**Zymomonas mobilis ABC transporter related protein (ZMO0910)**

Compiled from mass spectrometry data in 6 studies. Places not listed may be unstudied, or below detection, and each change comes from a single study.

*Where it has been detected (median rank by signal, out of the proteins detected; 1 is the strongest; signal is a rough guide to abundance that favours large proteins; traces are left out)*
- cultured cells  no. 810 of 1500 (6 studies, 550 to 1200)

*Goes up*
- Zymomonas mobilis ZM4 cultures grown anaerobically; 0.15 M isobutanol vs untreated minimal medium: 2× (n=4)

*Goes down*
- Zymomonas mobilis ZM4 cultures in minimal glucose medium; oxygen exposure for 120 min vs anaerobic time zero: 1.8× (n=3)
- Zymomonas mobilis ZM4 cells grown in rich medium with glucose; aerobic vs anaerobic growth, rich medium, growth phase: 1.7× (n=3)
- Zymomonas mobilis ZM4 cells grown in rich medium with glucose; aerobic vs anaerobic growth, rich medium, stationary phase: 2.9× (n=3)